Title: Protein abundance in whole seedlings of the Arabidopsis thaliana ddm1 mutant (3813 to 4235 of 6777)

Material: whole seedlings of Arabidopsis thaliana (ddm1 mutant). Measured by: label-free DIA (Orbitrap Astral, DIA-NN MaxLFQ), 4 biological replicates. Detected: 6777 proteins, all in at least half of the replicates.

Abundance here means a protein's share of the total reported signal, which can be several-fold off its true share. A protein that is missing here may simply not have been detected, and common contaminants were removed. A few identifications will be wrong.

ATHX (Thioredoxin X, chloroplastic): 11 ppm; VPS26A (Vacuolar protein sorting-associated protein 26A): 11 ppm; At3g17900 (AT3g17900/MEB5_12): 11 ppm; SSL10 (Protein STRICTOSIDINE SYNTHASE-LIKE 10): 10 ppm; CEP3 (KDEL-tailed cysteine endopeptidase CEP3): 10 ppm; PNM1 (Small ribosomal subunit protein mL104 (rPPR9)): 10 ppm; At4g30600 (AT4g30600/F17I23_60): 10 ppm; HOS15 (WD40 repeat-containing protein HOS15): 10 ppm; GLTP1 (Glycolipid transfer protein 1): 10 ppm; OPR3 (12-oxophytodienoate reductase 3): 10 ppm; At3g03060 (P-loop containing nucleoside triphosphate hydrolases superfamily protein): 10 ppm; At2g39960 (Signal peptidase complex subunit 2): 10 ppm; XBAT35 (Putative E3 ubiquitin-protein ligase XBAT35): 10 ppm; IMK3 (Probable leucine-rich repeat receptor-like protein kinase IMK3): 10 ppm; At3g21400 (Dynein beta chain, ciliary protein): 10 ppm; BGLU40 (Beta-glucosidase 40): 10 ppm.
RABG3A (Ras-related protein RABG3a): 10 ppm; CBSCBS2 (SNF1-related protein kinase regulatory subunit gamma-1-like): 10 ppm; APS3 (ATP-sulfurylase 3, chloroplastic): 10 ppm; At2g47850 (Zinc finger CCCH domain-containing protein 32): 10 ppm; At1g30470 (SIT4 phosphatase-associated family protein): 10 ppm; AIG2LB (AIG2-like protein B): 10 ppm; CXE7 (Probable carboxylesterase 7): 10 ppm; At4g25140 (Oleosin 18.5 kDa): 10 ppm; KNAT3 (Homeobox protein knotted-1-like 3): 10 ppm; At3g05230 (Signal peptidase complex subunit 3A): 10 ppm; RRP42 (Ribosomal RNA-processing protein 42): 10 ppm; At2g41900 (Zinc finger CCCH domain-containing protein 30): 10 ppm; At2g32850 (non-specific serine/threonine protein kinase): 10 ppm; ANU7 (AT5g53860/K19P17_2): 10 ppm; RIN4 (RPM1-interacting protein 4): 10 ppm; At1g42440 (At1g42440/F7F22_7): 10 ppm.
EMB514 (Protein EMBRYO DEFECTIVE 514): 10 ppm; At5g24460 (RING-H2 zinc finger protein): 10 ppm; At3g52610 (GATA zinc finger protein): 10 ppm; LSM7 (Sm-like protein LSM7): 10 ppm; GAUT10 (Probable galacturonosyltransferase 10): 10 ppm; At1g35340 (ATP-dependent protease La (LON) domain protein): 10 ppm; HISN5B (Imidazoleglycerol-phosphate dehydratase 2, chloroplastic): 10 ppm; At4g32285 (Probable clathrin assembly protein At4g32285): 10 ppm; IQD32 (Protein IQ-DOMAIN 32): 10 ppm; At5g51010 (Rubredoxin-like superfamily protein): 10 ppm; RUP2 (WD repeat-containing protein RUP2): 10 ppm; CIPK19 (CBL-interacting serine/threonine-protein kinase 19): 10 ppm; RBG6 (Small ribosomal subunit protein mS86): 10 ppm; RAR1 (Cysteine and histidine-rich domain-containing protein RAR1): 10 ppm; RBG4 (Glycine-rich RNA-binding protein 4, mitochondrial): 10 ppm; GSNAP (Gamma-soluble NSF attachment protein): 10 ppm.
GDPD5 (Glycerophosphodiester phosphodiesterase GDPD5): 10 ppm; RH35 (DEAD-box ATP-dependent RNA helicase 35): 10 ppm; UGE4 (UDP-glucose 4-epimerase 4): 10 ppm; MRS2-11 (Magnesium transporter MRS2-11, chloroplastic): 10 ppm; ndhJ (NAD(P)H-quinone oxidoreductase subunit J, chloroplastic): 10 ppm; At1g13730 (At1g13730): 10 ppm; FTCD-L (Formiminotransferase cyclodeaminase-like protein): 10 ppm; EFTS (Elongation factor Ts, mitochondrial): 10 ppm; At4g19920 (Toll-Interleukin-Resistance (TIR) domain family protein): 10 ppm; AL2 (PHD finger protein ALFIN-LIKE 2): 10 ppm; ECI3 (Enoyl-CoA delta isomerase 3): 10 ppm; LSM2 (Sm-like protein LSM2): 10 ppm; At5g44310 (Late embryogenesis abundant protein (LEA) family protein): 9.9 ppm; At3g51140 (DnaJ (DUF3353)): 9.9 ppm; EMB2765 (P-loop containing nucleoside triphosphate hydrolases superfamily protein): 9.9 ppm; RPS10A (Small ribosomal subunit protein eS10z): 9.9 ppm.
NPSN13 (Novel plant SNARE 13): 9.9 ppm; WCRKC1 (Thioredoxin-like 3-1, chloroplastic): 9.9 ppm; AN (C-terminal binding protein AN): 9.9 ppm; At3g10130 (Heme-binding-like protein At3g10130, chloroplastic): 9.8 ppm; LYK3 (LysM domain receptor-like kinase 3): 9.8 ppm; At2g18990 (Thioredoxin domain-containing protein 9 homolog): 9.8 ppm; ECP63 (Late embryogenesis abundant protein ECP63): 9.8 ppm; At2g47250 (Probable pre-mRNA-splicing factor ATP-dependent RNA helicase DEAH3): 9.8 ppm; AP2M (AP-2 complex subunit mu): 9.8 ppm; LRS1 (AT3g05090/T12H1_5): 9.8 ppm; CYP706A1 (Cytochrome P450, family 706, subfamily A, polypeptide 1): 9.8 ppm; SCPL50 (Serine carboxypeptidase-like 50): 9.8 ppm; At1g06760 (Histone H1.1): 9.8 ppm; PSA3 (Photosystem I assembly factor PSA3, chloroplastic): 9.8 ppm; MRO11.4 (At5g23920): 9.8 ppm; PGIP2 (Polygalacturonase inhibitor 2): 9.8 ppm.
AUXI1 (Auxilin-related protein 1): 9.8 ppm; F3C22_60 (At3g52660): 9.7 ppm; GASA14 (Gibberellin-regulated protein 14): 9.7 ppm; TWD40-1 (Transducin/WD40 repeat-like superfamily protein): 9.7 ppm; At2g43620 (Endochitinase At2g43620): 9.7 ppm; STY8 (Serine/threonine-protein kinase STY8): 9.7 ppm; CKL2 (Casein kinase 1-like protein 2): 9.7 ppm; CBL2/CBL3 (Calcineurin B-like protein 2): 9.7 ppm; EP3 (Endochitinase EP3): 9.7 ppm; SSL4 (Protein STRICTOSIDINE SYNTHASE-LIKE 4): 9.7 ppm; GLN1-5 (Glutamine synthetase cytosolic isozyme 1-5): 9.7 ppm; At2g04690 (Pyridoxamine 5'-phosphate oxidase family protein): 9.7 ppm; APF1 (Aspartyl protease family protein 1): 9.7 ppm; SYCO (Cysteine--tRNA ligase, chloroplastic/mitochondrial): 9.7 ppm; At5g56590 (Glucan endo-1,3-beta-glucosidase 13): 9.7 ppm; At1g29980 (Uncharacterized protein T1P2.9): 9.7 ppm.
At5g11500 (Coiled-coil protein): 9.7 ppm; ARAC1/ARAC6 (Rac-like GTP-binding protein ARAC1): 9.6 ppm; CLPS3 (Protein CLP1 homolog): 9.6 ppm; TAAC (Thylakoid ADP,ATP carrier protein, chloroplastic): 9.6 ppm; At4g08350 (Putative transcription elongation factor SPT5 homolog 1): 9.6 ppm; FTSHI2 (Probable inactive ATP-dependent zinc metalloprotease FTSHI 2, chloroplastic): 9.6 ppm; At3g15160 (AP-5 complex subunit zeta-1): 9.6 ppm; KUA1 (Transcription factor KUA1): 9.6 ppm; HRD1A (ERAD-associated E3 ubiquitin-protein ligase HRD1A): 9.6 ppm; At1g43860 (At1g43860): 9.6 ppm; SNAP33 (SNAP25 homologous protein SNAP33): 9.6 ppm; U2AF65B (Splicing factor U2af large subunit B): 9.6 ppm; At3g51250 (Senescence/dehydration-associated protein At3g51250): 9.5 ppm; ARID6 (AT-rich interactive domain-containing protein 6): 9.5 ppm; SRX (Sulfiredoxin, chloroplastic/mitochondrial): 9.5 ppm; GSTU22 (Glutathione S-transferase U22): 9.5 ppm.
At3g45190 (SIT4 phosphatase-associated family protein): 9.5 ppm; GIP1L (GBF-interacting protein 1-like): 9.5 ppm; MPA24.10 (2-oxoglutarate dehydrogenase, mitochondrial): 9.5 ppm; SKS17 (AT5g66920/MUD21_18): 9.5 ppm; MPC4 (Mitochondrial pyruvate carrier 4): 9.4 ppm; PRMT13 (Probable histone-arginine methyltransferase 1.3): 9.4 ppm; SDH2-3 (Succinate dehydrogenase [ubiquinone] iron-sulfur subunit 3, mitochondrial): 9.4 ppm; At2g16460 (Coiled-coil 90B-like protein (DUF1640)): 9.4 ppm; At2g30105 (LRR repeats and ubiquitin-like domain-containing protein At2g30105): 9.4 ppm; At2g20020 (CRS2-associated factor 1, chloroplastic): 9.4 ppm; OST1A (Dolichyl-diphosphooligosaccharide--protein glycosyltransferase subunit 1A): 9.4 ppm; At5g63440 (UPF0235 protein At5g63440): 9.4 ppm; UCRQ-2/UCRQ-1 (Cytochrome b-c1 complex subunit 8-2, mitochondrial): 9.4 ppm; At1g55090 (Glutamine-dependent NAD(+) synthetase): 9.4 ppm; HSP21.7 (21.7 kDa class VI heat shock protein): 9.4 ppm; CSN4 (COP9 signalosome complex subunit 4): 9.4 ppm.
HLP (Large ribosomal subunit protein uL14mz): 9.4 ppm; BTZ2 (CASC3/Barentsz eIF4AIII binding protein): 9.3 ppm; At1g59710 (Actin cross-linking protein (DUF569)): 9.3 ppm; MTK (Methylthioribose kinase): 9.3 ppm; ZEU1 (Thymidylate kinase): 9.3 ppm; At1g77550 (At1g77550): 9.3 ppm; EXPA11 (Expansin-A11): 9.3 ppm; At3g27200 (At3g27200): 9.3 ppm; NFYB1 (Nuclear transcription factor Y subunit B-1): 9.3 ppm; PAHX (Phytanoyl-CoA dioxygenase): 9.3 ppm; EMB2785 (Elongation factor family protein): 9.3 ppm; At2g23390 (Acyl-CoA): 9.3 ppm; At2g31725 (Expressed protein): 9.3 ppm; RAD52-2 (DNA repair RAD52-like protein 2, chloroplastic): 9.3 ppm; UBC5 (Ubiquitin-conjugating enzyme E2 5): 9.2 ppm; MIO24.2 (At5g51840): 9.2 ppm.
SRF7 (Protein STRUBBELIG-RECEPTOR FAMILY 7): 9.2 ppm; UBP3 (Ubiquitin carboxyl-terminal hydrolase 3): 9.2 ppm; SSL3 (Protein STRICTOSIDINE SYNTHASE-LIKE 3): 9.2 ppm; STL2P (SEC12-like protein 2): 9.2 ppm; At4g28480 (DNAJ heat shock family protein): 9.2 ppm; SMD3A (Small nuclear ribonucleoprotein SmD3a): 9.2 ppm; At3g04760 (Pentatricopeptide repeat-containing protein At3g04760, chloroplastic): 9.2 ppm; PTAC13 (AT3g09210/F3L24_8): 9.2 ppm; ISA3 (Isoamylase 3, chloroplastic): 9.2 ppm; DIR6 (Dirigent protein 6): 9.1 ppm; TOM2AH1 (Tetraspanin-20): 9.1 ppm; ISA1 (Isoamylase 1, chloroplastic): 9.1 ppm; DF1 (Trihelix transcription factor DF1): 9.1 ppm; At1g67350 (At1g67350): 9.1 ppm; ATNPC1-2 (Patched family protein): 9.1 ppm; At1g48210: 9.1 ppm.
CBSDUFCH1 (Putative DUF21 domain-containing protein At3g13070, chloroplastic): 9.1 ppm; CML42 (Calcium-binding protein CML42): 9.1 ppm; AP22.66 (AT4g36960/C7A10_400): 9.1 ppm; ERDJ2A (DnaJ protein ERDJ2A): 9.1 ppm; LSF1 (Phosphoglucan phosphatase LSF1, chloroplastic): 9.1 ppm; LEA7 (Late embryogenesis abundant protein 7): 9.1 ppm; ABCB25 (ABC transporter B family member 25, mitochondrial): 9.1 ppm; RGTA1 (Geranylgeranyl transferase type-2 subunit alpha 1): 9.1 ppm; IPUT1 (Inositol phosphorylceramide glucuronosyltransferase 1): 9.1 ppm; NAPRT2 (Nicotinate phosphoribosyltransferase 2): 9.1 ppm; FAD3 (Acyl-lipid omega-3 desaturase (cytochrome b5), endoplasmic reticulum): 9.1 ppm; PDAT1 (Phospholipid:diacylglycerol acyltransferase 1): 9.1 ppm; TRM2A (RNA methyltransferase family protein): 9.1 ppm; COB (Protein COBRA): 9 ppm; At4g24340 (At4g24340): 9 ppm; T22A15.3 (At1g36050): 9 ppm.
At1g52360 (Coatomer subunit beta'-2): 9 ppm; DUT (Deoxyuridine 5'-triphosphate nucleotidohydrolase): 9 ppm; MUA22.12 (Major facilitator superfamily protein): 9 ppm; TIC32 (Short-chain dehydrogenase TIC 32, chloroplastic): 9 ppm; FTSH11 (ATP-dependent zinc metalloprotease FTSH 11, chloroplastic/mitochondrial): 9 ppm; At1g62020 (Coatomer subunit alpha-1): 9 ppm; TFIIB1 (Transcription initiation factor IIB-1): 9 ppm; QCR9 (Cytochrome b-c1 complex subunit 9, mitochondrial): 8.9 ppm; At2g38780 (Cytochrome C oxidase subunit): 8.9 ppm; At1g24610 (F21J9.27): 8.9 ppm; At4g19150 (Ankyrin repeat family protein): 8.9 ppm; At1g15810 (Small ribosomal subunit protein uS15c): 8.9 ppm; At2g35440 (Catalytic/ hydrolase): 8.9 ppm; SRK2B (Serine/threonine-protein kinase SRK2B): 8.9 ppm; WIN2 (Probable protein phosphatase 2C 59): 8.8 ppm; At1g04350 (1-aminocyclopropane-1-carboxylate oxidase homolog 6): 8.8 ppm.
HINT4 (Bifunctional adenosine 5'-phosphosulfate phosphorylase/adenylylsulfatase HINT4): 8.8 ppm; At5g02540 (NAD(P)-binding Rossmann-fold superfamily protein): 8.8 ppm; BSL3 (Serine/threonine-protein phosphatase BSL3): 8.8 ppm; PER4 (Peroxidase 4): 8.8 ppm; AAO (L-ascorbate oxidase): 8.8 ppm; MES14 (Putative methylesterase 14, chloroplastic): 8.8 ppm; MTERF4 (Transcription termination factor MTERF4, chloroplastic): 8.8 ppm; OEP21B (Outer envelope pore protein 21B, chloroplastic): 8.8 ppm; PRP40A (Pre-mRNA-processing protein 40A): 8.8 ppm; At5g18200 (ADP-glucose phosphorylase): 8.8 ppm; GSTU25 (Glutathione S-transferase U25): 8.8 ppm; MLP3 (Major latex protein type3): 8.8 ppm; MJC20.26 (Prostaglandin E synthase 2): 8.8 ppm; At3g20680 (AT3g20680/F3H11_7): 8.8 ppm; CBSCBSPB1 (CBS domain-containing protein CBSCBSPB1): 8.7 ppm; BZIP16 (bZIP transcription factor 16): 8.7 ppm.
At5g25080 (Nuclear nucleic acid-binding protein C1D): 8.7 ppm; UGT72E1 (UDP-glycosyltransferase 72E1): 8.7 ppm; ALB4 (ALBINO3-like protein 1, chloroplastic): 8.7 ppm; TOL5 (TOM1-like protein 5): 8.7 ppm; CPK32 (Calcium-dependent protein kinase 32): 8.7 ppm; TPS5 (Alpha,alpha-trehalose-phosphate synthase [UDP-forming] 5): 8.7 ppm; UGT85A2 (UDP-glycosyltransferase 85A2): 8.7 ppm; PPH1 (Protein phosphatase 2C 57): 8.7 ppm; LSF2 (Phosphoglucan phosphatase LSF2, chloroplastic): 8.6 ppm; At3g16230 (Eukaryotic LigT): 8.6 ppm; At3g04830 (ER membrane protein complex subunit 2): 8.6 ppm; TET3 (Tetraspanin-3): 8.6 ppm; PDF1 (Protodermal factor 1): 8.6 ppm; FUT12 (Putative fucosyltransferase-like protein): 8.6 ppm; At5g53330 (Proline-rich cell wall protein-like): 8.6 ppm; At2g29320 (Tropinone reductase homolog At2g29320): 8.6 ppm.
LPAT1 (1-acyl-sn-glycerol-3-phosphate acyltransferase LPAT1, chloroplastic): 8.6 ppm; At2g20490 (H/ACA ribonucleoprotein complex subunit 3-like protein): 8.6 ppm; SBT1.2 (Subtilisin-like protease SBT1.2): 8.6 ppm; IQD28 (Protein IQ-DOMAIN 28): 8.6 ppm; At4g05090 (Putative 3'(2'),5'-bisphosphate nucleotidase, mitochondrial): 8.6 ppm; At3g13160 (Small ribosomal subunit protein mS79 (rPPR3b)): 8.6 ppm; OXR5 (TLD-domain containing nucleolar protein): 8.6 ppm; RECA (DNA repair protein recA homolog 1, chloroplastic): 8.5 ppm; ADT3 (Arogenate dehydratase 3, chloroplastic): 8.5 ppm; AT2G04280.1 (At2g04280): 8.5 ppm; At1g33780 (Electron transporter, putative (DUF179)): 8.5 ppm; At1g23460 (endo-polygalacturonase): 8.5 ppm; WLIN2A (LIM domain-containing protein WLIM2a): 8.5 ppm; At1g70180 (At1g70180): 8.5 ppm; At1g07440 (Tropinone reductase homolog At1g07440): 8.5 ppm; AT3TE70635.B__longsense__AT3TE70635.B.1:: 8.5 ppm.
MEE23 (Monolignol oxidoreductase AtBBE-like 15): 8.4 ppm; At2g44710 (At2g44720/F16B22.21): 8.4 ppm; At1g15230 (At1g15230/F9L1_18): 8.4 ppm; LTO1 (Thiol-disulfide oxidoreductase LTO1): 8.4 ppm; UMK1 (Probable UMP-CMP kinase 1): 8.4 ppm; LEA14 (Probable desiccation-related protein LEA14): 8.4 ppm; VPS60-2 (Vacuolar protein sorting-associated protein 60.2): 8.4 ppm; RER3 (Protein RETICULATA-RELATED 3, chloroplastic): 8.4 ppm; At5g67150 (Anthranilate N-hydroxycinnamoyl/benzoyltransferase-like protein): 8.4 ppm; T19F6.7 (T19F6.7 protein): 8.4 ppm; NUDT19 (Nudix hydrolase 19, chloroplastic): 8.4 ppm; FHY (Bifunctional riboflavin kinase/FMN phosphatase): 8.4 ppm; HMGA (HMG-Y-related protein A): 8.4 ppm; PTAC3 (Plastid transcriptionally active 3): 8.3 ppm; TON1B (Protein TONNEAU 1b): 8.3 ppm; EMB2731 (ER membrane protein complex subunit 8/9 homolog): 8.3 ppm.
ARID5 (AT-rich interactive domain-containing protein 5): 8.3 ppm; HCAR (7-hydroxymethyl chlorophyll a reductase, chloroplastic): 8.3 ppm; TOPTELOMERE.1 (Retinal-binding protein): 8.3 ppm; APA2 (Aspartic proteinase A2): 8.3 ppm; RRP45B (Exosome complex component RRP45B): 8.3 ppm; SYP122 (Syntaxin-122): 8.3 ppm; PUX1 (Plant UBX domain-containing protein 1): 8.3 ppm; STT3A (Dolichyl-diphosphooligosaccharide--protein glycosyltransferase subunit STT3A): 8.3 ppm; MFDX2 (Adrenodoxin-like protein 2, mitochondrial): 8.3 ppm; At1g59920 (F23H11.23 protein): 8.3 ppm; LUC7RL (Arginine-aspartate-rich RNA binding protein-like): 8.3 ppm; TOM20-4 (Mitochondrial import receptor subunit TOM20-4): 8.3 ppm; BGLU46 (Beta-glucosidase 46): 8.3 ppm; T11I11.160 (AT4g34920/F11I11_160): 8.2 ppm; RDP1 (Ribosome assembly factor mrt4): 8.2 ppm; At3g60440 (Phosphoglycerate mutase family protein): 8.2 ppm.
FKBP20-1 (Peptidyl-prolyl cis-trans isomerase FKBP20-1): 8.2 ppm; MRF1 (MA3 DOMAIN-CONTAINING TRANSLATION REGULATORY FACTOR 1): 8.2 ppm; RPT4B (26S proteasome regulatory subunit S10B homolog B): 8.2 ppm; At4g32130 (ER membrane protein complex subunit 7 homolog): 8.2 ppm; SDH2-2 (Succinate dehydrogenase [ubiquinone] iron-sulfur subunit 2, mitochondrial): 8.2 ppm; TWD40-2 (Transducin/WD40 repeat-like superfamily protein): 8.2 ppm; PLP1 (Patatin-like protein 1): 8.2 ppm; D2HGDH (D-2-hydroxyglutarate dehydrogenase, mitochondrial): 8.2 ppm; PUB13 (U-box domain-containing protein 13): 8.2 ppm; IJ (Protein Iojap, chloroplastic): 8.2 ppm; AAP19-1 (AP-1 complex subunit sigma-1): 8.1 ppm; At3g49601 (Pre-mRNA-splicing factor): 8.1 ppm; GNAT8 (GCN5-related N-acetyltransferase 8): 8.1 ppm; SCPL48 (Serine carboxypeptidase-like 48): 8.1 ppm; BRI1 (Protein BRASSINOSTEROID INSENSITIVE 1): 8.1 ppm; UGD1 (UDP-glucose 6-dehydrogenase 1): 8.1 ppm.
DCR (BAHD acyltransferase DCR): 8.1 ppm; At1g50620 (RING/FYVE/PHD zinc finger superfamily protein): 8.1 ppm; SVR1 (Putative ribosomal large subunit pseudouridine synthase SVR1, chloroplastic): 8.1 ppm; EBS (Chromatin remodeling protein EBS): 8.1 ppm; PER47 (Peroxidase 47): 8.1 ppm; UGE5 (UDP-glucose 4-epimerase 5): 8.1 ppm; HMGCL (Hydroxymethylglutaryl-CoA lyase, mitochondrial): 8.1 ppm; LHCA5 (Photosystem I chlorophyll a/b-binding protein 5, chloroplastic): 8 ppm; At5g67290 (FAD-dependent oxidoreductase family protein): 8 ppm; GSTU26 (Glutathione S-transferase U26): 8 ppm; At1g30910 (F17F8.22): 8 ppm; CHS (Chalcone synthase): 8 ppm; At5g48335 (At5g48335): 8 ppm; PYG7 (Tetratricopeptide repeat domain-containing protein PYG7, chloroplastic): 8 ppm; At2g23120 (Expressed protein): 8 ppm; UGT71C4 (Flavonol 3-O-glucosyltransferase UGT71C4): 8 ppm.
XXT2 (Xyloglucan 6-xylosyltransferase 2): 8 ppm; DLD (D-lactate dehydrogenase [cytochrome], mitochondrial): 8 ppm; At5g19485 (Translation initiation factor eIF2B subunit gamma): 8 ppm; PIMT1 (Protein-L-isoaspartate O-methyltransferase 1): 8 ppm; MVD2 (Diphosphomevalonate decarboxylase MVD2, peroxisomal): 8 ppm; JAL10 (Jacalin-related lectin 10): 8 ppm; CTF2B (FAD/NAD(P)-binding oxidoreductase family protein): 8 ppm; AXL1 (NEDD8-activating enzyme E1 regulatory subunit AXL): 8 ppm; At3g51330 (Eukaryotic aspartyl protease family protein): 7.9 ppm; T22P22_200 (At5g11810): 7.9 ppm; TAF4B (Transcription initiation factor TFIID subunit 4b): 7.9 ppm; At5g27410 (Branched-chain-amino-acid aminotransferase-like protein 2): 7.9 ppm; ROPGAP6 (Rho GTPase-activating protein 6): 7.9 ppm; MPC1 (Mitochondrial pyruvate carrier 1): 7.9 ppm; TET7 (Tetraspanin-7): 7.9 ppm; RTNLB8 (Reticulon-like protein B8): 7.9 ppm.
At5g50840 (Alpha-taxilin-like protein): 7.9 ppm; FAX1 (Protein FATTY ACID EXPORT 1, chloroplastic): 7.9 ppm; NANA (Aspartic proteinase NANA, chloroplast): 7.9 ppm; At5g03370 (acylphosphatase): 7.9 ppm; PRA1B4 (PRA1 family protein B4): 7.9 ppm; NIFU5 (NifU-like protein 5, mitochondrial): 7.9 ppm; BAK1 (BRASSINOSTEROID INSENSITIVE 1-associated receptor kinase 1): 7.9 ppm; PUX3 (Plant UBX domain-containing protein 3): 7.9 ppm; At3g18240 (AT3g18240): 7.9 ppm; D14 (Strigolactone esterase D14): 7.9 ppm; AHL1 (AT-hook motif nuclear-localized protein 1): 7.9 ppm; SHL (Chromatin remodeling protein SHL): 7.8 ppm; NCBP (Eukaryotic translation initiation factor NCBP): 7.8 ppm; FLR1 (Leucine-rich repeat protein FLOR 1): 7.8 ppm; ND2 (NADH-ubiquinone oxidoreductase chain 2): 7.8 ppm; At5g67130 (PI-PLC X domain-containing protein At5g67130): 7.8 ppm.
At2g30000/At1g07170 (PHD finger-like domain-containing protein 5A): 7.8 ppm; MAP65-2 (65-kDa microtubule-associated protein 2): 7.8 ppm; FTSH12 (ATP-dependent zinc metalloprotease FTSH 12, chloroplastic): 7.8 ppm; SWIB4 (At3g03590): 7.8 ppm; EMB1796 (Pentatricopeptide repeat-containing protein At3g49240, mitochondrial): 7.8 ppm; ARASP2 (Probable membrane metalloprotease ARASP2, chloroplastic): 7.8 ppm; NIC1 (Nicotinamidase 1): 7.8 ppm; CSN3 (COP9 signalosome complex subunit 3): 7.7 ppm; TPK1 (Thiamine pyrophosphokinase 1): 7.7 ppm; At1g29370 (RNA polymerase II degradation factor-like protein (DUF1296)): 7.7 ppm; BLI (Protein BLISTER): 7.7 ppm; At5g47890 (NADH dehydrogenase [ubiquinone] 1 alpha subcomplex subunit 2): 7.7 ppm; GPP1 ((DL)-glycerol-3-phosphatase 1, mitochondrial): 7.7 ppm; At2g47060 (Probable receptor-like protein kinase At2g47060): 7.7 ppm; ATOZI1 (AT0ZI1 protein): 7.7 ppm; ADT1 (Arogenate dehydratase/prephenate dehydratase 1, chloroplastic): 7.7 ppm.
At3g13800 (At3g13800): 7.7 ppm; F1P2.140 (Alpha/beta-Hydrolases superfamily protein): 7.7 ppm; CAR11 (Protein C2-DOMAIN ABA-RELATED 11): 7.7 ppm; SPPL3 (Signal peptide peptidase-like 3): 7.6 ppm; At1g16560 (Post-GPI attachment to proteins factor 3): 7.6 ppm; MSJ1.26 (DNA polymerase V family): 7.6 ppm; At4g23500 (Pectin lyase-like superfamily protein): 7.6 ppm; At1g11320 (GDSL esterase/lipase): 7.6 ppm; GGCT2;3 (Gamma-glutamylcyclotransferase 2-3): 7.6 ppm; CYS4 (Cysteine proteinase inhibitor 4): 7.6 ppm; SAC7 (Phosphoinositide phosphatase SAC7): 7.6 ppm; EML1 (Protein EMSY-LIKE 1): 7.6 ppm; MEE40 (Pentatricopeptide repeat-containing protein At3g53700, chloroplastic): 7.6 ppm; AT5TE63610__longsense__AT5TE63610.1:44:1: 7.6 ppm; PMIR1 (Protein PLASTID MOVEMENT IMPAIRED 1-RELATED 1): 7.6 ppm; MNB8.2 (At5g52960): 7.6 ppm.
BRR2C (DExH-box ATP-dependent RNA helicase DExH14): 7.6 ppm; At4g20840 (Berberine bridge enzyme-like 21): 7.5 ppm; At1g30680 (Twinkle homolog protein, chloroplastic/mitochondrial): 7.5 ppm; CRR42 (Protein CHLORORESPIRATORY REDUCTION 42, chloroplastic): 7.5 ppm; PFD4 (Prefoldin subunit 4): 7.5 ppm; At1g72410 (COP1-interacting protein-like protein): 7.5 ppm; At5g11700 (Ephrin type-B receptor): 7.5 ppm; SPT16 (FACT complex subunit SPT16): 7.5 ppm; TIM21 (Probable mitochondrial import inner membrane translocase subunit TIM21): 7.5 ppm; TGD3 (Protein TRIGALACTOSYLDIACYLGLYCEROL 3, chloroplastic): 7.5 ppm; BOLA2 (Protein BOLA2): 7.4 ppm; At5g49210 (AT5g49210/K21P3_8): 7.4 ppm; TMN1 (Transmembrane 9 superfamily member 1): 7.4 ppm; UBC6 (Ubiquitin-conjugating enzyme E2 6): 7.4 ppm; PER73 (Peroxidase 73): 7.4 ppm; CPK9 (Calcium-dependent protein kinase 9): 7.4 ppm.
At1g22280 (Probable protein phosphatase 2C 9): 7.4 ppm; TOM20-3 (Mitochondrial import receptor subunit TOM20-3): 7.4 ppm; PTI13 (PTI1-like tyrosine-protein kinase 3): 7.4 ppm; CBP60C (Calmodulin-binding protein 60 C): 7.4 ppm; At3g23620 (Ribosome production factor 2 homolog): 7.4 ppm; MBD11 (Methyl-CpG-binding domain-containing protein 11): 7.4 ppm; EX2 (Protein EXECUTER 2, chloroplastic): 7.4 ppm; SRP9 (Signal recognition particle 9 kDa protein): 7.4 ppm; VHA-d1 (V-type proton ATPase subunit d1): 7.4 ppm; FUM2 (Fumarate hydratase 2): 7.4 ppm; At1g59960 (NAD(P)-linked oxidoreductase superfamily protein): 7.4 ppm; ABCB2 (ABC transporter B family member 2): 7.3 ppm; At1g73940 (At1g73940/F2P9_19): 7.3 ppm; BGLU16 (Beta-glucosidase 16): 7.3 ppm; UNE6 (LUC7 related protein): 7.3 ppm; At4g35360 (At4g35360/F23E12_80): 7.3 ppm.
At1g53800 (AT1G53800 protein): 7.3 ppm; SWI3C (SWI/SNF complex subunit SWI3C): 7.3 ppm; KDSA2 (2-dehydro-3-deoxyphosphooctonate aldolase 2): 7.3 ppm; TRAPPC8 (Tetratricopeptide repeat (TPR)-like superfamily protein): 7.3 ppm; PAE12 (Pectin acetylesterase 12): 7.3 ppm; HRU1 (Adenine nucleotide alpha hydrolases-like superfamily protein): 7.3 ppm; At1g69030 (BSD domain-containing protein): 7.3 ppm; AGO4 (Protein argonaute 4): 7.3 ppm; At4g08280 (Glutaredoxin-like protein): 7.3 ppm; OBAP2C (Oil body-associated protein 2C): 7.2 ppm; NUDT23 (Nudix hydrolase 23, chloroplastic): 7.2 ppm; F26G5_140 (At3g44190): 7.2 ppm; At3g26560 (Probable pre-mRNA-splicing factor ATP-dependent RNA helicase DEAH5): 7.2 ppm; PEX6 (Peroxisomal ATPase PEX6): 7.2 ppm; RAF24 (RAF-like serine/threonine-protein kinase 24): 7.2 ppm; At1g30700 (Berberine bridge enzyme-like 8): 7.2 ppm.
TPC1 (Two pore calcium channel protein 1): 7.2 ppm; PSP (Phosphoserine phosphatase, chloroplastic): 7.2 ppm; MEE6.12 (At5g41050): 7.2 ppm; RNR1 (Ribonuclease II, chloroplastic/mitochondrial): 7.2 ppm; B''BETA/B''GAMMA (Serine/threonine protein phosphatase 2A regulatory subunit B''beta): 7.2 ppm; ABCF5 (ABC transporter F family member 5): 7.2 ppm; HDA14 (Histone deacetylase 14, chloroplastic): 7.2 ppm.